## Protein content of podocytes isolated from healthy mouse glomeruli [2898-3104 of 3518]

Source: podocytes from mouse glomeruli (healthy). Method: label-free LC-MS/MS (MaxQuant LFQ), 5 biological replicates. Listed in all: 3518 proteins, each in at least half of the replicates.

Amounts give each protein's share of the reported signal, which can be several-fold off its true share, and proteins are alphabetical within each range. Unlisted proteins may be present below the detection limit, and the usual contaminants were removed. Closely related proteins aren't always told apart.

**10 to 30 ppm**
Cstf3 [Q99LI7]; Ctr9 [Q62018]; Cyfip2 [Q5SQX6]; Ddrgk1 [Q80WW9]; Dnttip2 [Q8R2M2]; Elp2 [Q91WG4]; Gulp1 [Q8K2A1]; Hdac2 [P70288]; Hs1bp3 [Q3TC93]; Lamtor3 [O88653]; Las1l [A2BE28]; Lrp2 [A2ARV4]; Mettl16 [Q9CQG2]; Nudt19 [P11930]; Pcif1 [P59114]; Poldip2 [Q91VA6]; Rbms1 [Q91W59].
Stx16 [Q8BVI5]; Terf2ip [Q91VL8]; Thnsl2 [Q80W22]; Tmem168 [Q91VX9]; Trappc1 [Q5NCF2]; Vipas39 [Q8BGQ1].

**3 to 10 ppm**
Abcf3 [Q8K268]; Acp2 [P24638]; Adck1 [Q9D0L4]; Agpat1 [O35083]; Akt1 [P31750]; Aldh3b1 [Q80VQ0]; Anapc4 [Q91W96]; Ap3s1 [Q9DCR2]; Arfgap2 [Q99K28]; Atg5 [Q99J83]; Atg7 [Q9D906]; Atp1a4 [Q9WV27]; Atp6v0a2 [P15920]; Axl [Q00993]; B2m [P01887].
Babam1 [Q3UI43]; Becn1 [O88597]; Bop1 [P97452]; Brix1 [Q9DCA5]; C1qtnf7 [Q8BVD7]; Cacna2d1 [O08532]; Cbl [P22682]; Cdk9 [Q99J95]; Cdv3 [Q4VAA2]; Ces2g [E9PV38]; Cog2 [Q921L5]; Cog3 [Q8CI04]; Cog5 [Q8C0L8]; Cpsf4 [Q8BQZ5]; Crnkl1 [P63154].
Crot [Q9DC50]; Ctdp1 [Q7TSG2]; Ctdsp1 [P58466]; Ctsl [P06797]; Cuedc1 [Q8R3V6]; Cwf19l1 [Q8CI33]; Ddx54 [Q8K4L0]; Dglucy [Q8BH86]; Dhx36 [Q8VHK9]; Dido1 [Q8C9B9]; Dlc1 [Q9R0Z9]; Dnajc1 [Q61712]; Dnajc9 [Q91WN1]; Dnmt1 [P13864]; Eif2b2 [Q99LD9].
Eif2b5 [Q8CHW4]; Elac2 [Q80Y81]; Elovl5 [Q8BHI7]; Eng [Q63961]; Erbb2 [P70424]; Eri3 [Q8C460]; Fam120c [Q8C3F2]; Fam136a [Q9CR98]; Fen1 [P39749]; Fermt3 [Q8K1B8]; Fhod1 [Q6P9Q4]; Fip1l1 [Q9D824]; Fzd2 [Q9JIP6]; Gaa [P70699]; Gab1 [Q9QYY0].
Gatad2b [Q8VHR5]; Gbp1 [Q01514]; Ggps1 [Q9WTN0]; Glyat [Q91XE0]; Gnai1 [B2RSH2]; Gng12 [Q9DAS9]; Gpr107 [Q8BUV8]; Grk2 [Q99MK8]; Gtf2b [P62915]; Hmga2 [P52927]; Hspg2 [Q05793]; Hyi [Q8R1F5]; Ifi47 [Q61635]; Igf1r [Q60751]; Ikbkg [O88522].
IntS13 [Q8QZV7]; Ints5 [Q9D937]; Kiaa2013 [Q91X21]; Kif2a [P28740]; Lama3 [Q61789]; Ldah [Q8BVA5]; Lman2l [P59481]; Lypla2 [Q9WTL7]; Map7d1 [A2AJI0]; Mapkap1 [Q8BKH7]; Mindy1 [Q76LS9]; Mios [Q8VE19]; Mmaa [Q8C7H1]; Mob2 [Q8VI63]; Mospd2 [Q9CWP6].
Mpp1 [P70290]; Mrps27 [Q8BK72]; Naglu [O88325]; Nde1 [Q9CZA6]; Ndufab1 [Q9CR21]; Ndufaf1 [Q9CWX2]; Ngb [Q9ER97]; Nisch [Q80TM9]; Nmnat1 [Q9EPA7]; Nmral1 [Q8K2T1]; Noc2l [Q9WV70]; Npc2 [Q9Z0J0]; Nr3c1 [P06537]; Nrp1 [P97333]; Nudt16 [Q6P3D0].
Nup210 [Q9QY81]; Nvl [Q9DBY8]; Osbpl5 [Q9ER64]; Pcid2 [Q8BFV2]; Pcyt2 [Q922E4]; Pdlim7 [Q3TJD7]; Pfdn2 [O70591]; Pgghg [Q8BP56]; Pggt1b [Q8BUY9]; Pnpo [Q91XF0]; Pogz [Q8BZH4]; Polr2e [Q80UW8]; Ppic [P30412]; Ppie [Q9QZH3]; Ppih [Q9D868].
Ppm1b [P36993]; Ppp1r2 [Q9DCL8]; Ppp2r5c [Q60996]; Ppp4c [P97470]; Praf2 [Q9JIG8]; Prpsap2 [Q8R574]; Psmb8 [P28063]; Ptrh2 [Q8R2Y8]; Pum1 [Q80U78]; Pyroxd2 [Q3U4I7]; Rbm26 [Q6NZN0]; Ring1 [O35730]; Ripk1 [Q60855]; Rpia [P47968]; Rps6ka4 [Q9Z2B9].
Rrp12 [Q6P5B0]; Rrp9 [Q91WM3]; Sacs [Q9JLC8]; Scfd2 [Q8BTY8]; Scrn3 [Q3TMH2]; Serinc3 [Q9QZI9]; Serpina3g [Q5I2A0]; Sil1 [Q9EPK6]; Slc29a1 [Q9JIM1]; Slc30a7 [Q9JKN1]; Slc9a9 [Q8BZ00]; Smad3 [Q8BUN5]; Smarcc1 [P97496]; Snrpc [Q62241]; Snx4 [Q91YJ2].
Sp1 [O89090]; Spryd4 [Q91WK1]; Sqstm1 [Q64337]; Stat2 [Q9WVL2]; Stau1 [Q9Z108]; Sumf1 [Q8R0F3]; Svil [E9Q3Z5]; Synj2bp [Q9D6K5]; Tacc2 [Q9JJG0]; Taok3 [Q8BYC6]; Tbc1d10b [Q8BHL3]; Terf2 [O35144]; Thumpd3 [P97770]; Tmem106b [Q80X71]; Tmem47 [Q9JJG6].
Tmem63a [Q91YT8]; Tomm34 [Q9CYG7]; Tp53bp1 [P70399]; Tspan13 [Q9D8C2]; Tspan14 [Q8QZY6]; Tsr2 [Q8C8T8]; Ttc7b [E9Q6P5]; Tulp3 [O88413]; Usp15 [Q8R5H1]; Uvrag [Q8K245]; Vbp1 [P61759]; Washc2 [Q6PGL7]; Wdr26 [Q8C6G8]; Wdr77 [Q99J09]; Xpnpep2 [B1AVD1].
Xrcc6 [P23475]; Zc3h11a [Q6NZF1]; Zfpl1 [Q9DB43]; Zmynd8 [Q3UH28].